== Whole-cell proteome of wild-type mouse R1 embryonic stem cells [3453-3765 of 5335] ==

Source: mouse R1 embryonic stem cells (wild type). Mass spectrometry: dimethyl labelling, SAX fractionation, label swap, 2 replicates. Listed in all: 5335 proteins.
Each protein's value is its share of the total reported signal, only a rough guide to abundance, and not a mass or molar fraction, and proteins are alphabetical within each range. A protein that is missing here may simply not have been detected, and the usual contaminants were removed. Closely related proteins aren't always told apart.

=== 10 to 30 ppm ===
2310022A10Rik; Aatf; Abcb10; Acbd3; Actc1/Actg2/Acta1; Adam17; Adat1; Ado; Aktip; Aldh4a1; Anks1a; Anpep; Arhgap12; Arhgap32; Armh3; Ascc2; Atg101; Atm; Atp5if1; Atp6ap2; Atr; AU041133; Aven; Bag5; Bak1; Blm; Bpnt2; Brcc3; Brd8.
Brox; Camk2g; Ccdc88a; Ccdc88c; Ccnb2; Ccnl1; Cdc20; Cdk5rap1; Cdk5rap2; Cdk5rap3; Cert1; Champ1; Chka; Comt; Coq3; Crbn; Ctsz; Cyth2; Dab2ip; Ddx27; Decr1; Dennd2a; Dhrs7b; Dock11; Dus1l; Eif2ak4; Eno3; Epn2; Eppk1.
Ercc4; Erg28; Eri3; Erlin1; Etfdh; Fbh1; Fbp2; Fbxo21; Fgd1; Fibp; Firrm; Flcn; Fnbp4; Fndc3a; FRRS1; Fth1; Gcsh; Gga3; Gjb3; Glrx2; Glrx5; Gm4631; Gm6871; Gmds; Gnb2; Gns; Golm1; Gpalpp1; Gpat4.
Guk1; Haus4; Hdhd2; Hexa; Hgh1; Hmg20b; Htt; Ift172; Ift56; Ilvbl; Ing3; Inpp5b; Inppl1; Ints8; Itga3; Itsn2; Jagn1; Jarid2; Kat7; Kdelr2/Kdelr1; Kdm6a; Klhl9; Ldb1; Lin7c; Lrch2; Lrrfip2; Lto1; Map2k3; Map4k5.
Mars2; Maz; Mettl5; Mga; Mgat2; Mgme1; Mkrn2; Mms22l; Mreg; Mrpl10; Mrpl2; Mrps14; Mrps15; Mrps24; Mrps25; Mrps31; Mtco1; Mtif2; Mtm1; Myo10; Naa30; Naa40; Ndufa8; Ndufaf4; Nedd1; Nfx1; Ngdn; Ngrn; Nhsl3.
Nme4; Noc2l; Nop53; Ntpcr; Otud6b; Ovca2; Paat; Pam16; Paxip1; Pdrg1; Phc1; Phkb; Phkg2; Phyh; Polr1e; Polr1g; Polr3f; Ppif; Ppig; Ppox; Ppp2r2d; Praf2; Prcc; Psmg3; Psrc1; Ptbp3; Ptgfrn; Q6PIU9 (Uncharacterized protein FLJ45252 homolog); Qtrt2.
Ramac; Rb1cc1; Rbfox2; Rbm19; Rbm5; Rbx1; Rcc1; Rcor1; Rdh11; Ripk3; Rnaseh2c; Rnf31; Rock1; Rpap2; Rps6ka3; Rybp; Sac3d1; Samd4b; Sbf1; Scfd2; Scrn2; Sel1l; Sh3bgrl2; Slc20a2; Slc35f6; Slc44a1; Smpd2; Smpdl3b; Snap29.
Snf8; Snx4; Spag5; Sparc; Spast; Spats2; Sqle; Sra1; Srsf4; Stat2; Suclg1; Surf1; Tab3; Taf10; Taf2; Tamm41; Taok1; Tarbp2; Tax1bp3; Tbc1d10b; Tbk1; Tcf25; Telo2; Tes; Tle4/Tle1; Tmed1; Tmem97; Tonsl; Tpd52l1.
Tpp1; Tppp3; Trappc1; Trappc13; Trim24; Trim26; Trim44; Trir; Trit1; Trmt10a; Trmt11; Tubgcp5; Tyw1; Ubac1; Uhrf1; Usp37; Utp3; Vipas39; Vps11; Vwa5a; Wdr3; Wdr45; Wrap53; Wwp2; Xylb; Zcchc10; Zfp998; Zfyve16; Znf451.
Zzef1.

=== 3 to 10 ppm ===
5730455P16Rik; Akap9; Alkbh8; Atox1; Bap1; Ccdc167; Ccnf; Chmp6; Ciao2a; Coq4; Decr2; Dhdh; Dync2li1; Ears2; Epg5; Eya3; Fah; Fkbpl; Galnt7; Ghitm; Gli2.
Grpel2; Gstm2; Gtf3c5; Hsdl1; Lemd3; Mapkapk3; Mcph1; Med14; Mlst8; Mrpl23; Ncbp2as2; Nhp2; Oplah; Osbpl1a; Oxr1; Pex3; Polr3g; Preb; Psmc3ip; Q8BGC1 (UPF0489 protein C5orf22 homolog); Rab3gap2.
Rpl7l1; Rpp30; Rraga/Rragb; Rsl24d1; Sin3b; Spart; Usp11; Vkorc1l1; Wac.